col-129, COLlagen in Caenorhabditis elegans

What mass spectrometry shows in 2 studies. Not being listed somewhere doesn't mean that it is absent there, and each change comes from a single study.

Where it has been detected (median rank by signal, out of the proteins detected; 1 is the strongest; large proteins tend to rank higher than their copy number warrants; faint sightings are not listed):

* young adult; #3000 of 5400 (1 study)
* whole animal; #4100 of 6000 (1 study)

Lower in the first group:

* 1-day-old adult Caenorhabditis elegans wild-type worms; cisplatin (300 ug/ml, 6 h) vs untreated: 1.4× (n=4)
* 1-day-old adult Caenorhabditis elegans sek-1 mutant worms; cisplatin (300 ug/ml, 6 h) vs untreated, in sek-1 mutants: 2.2× (n=4)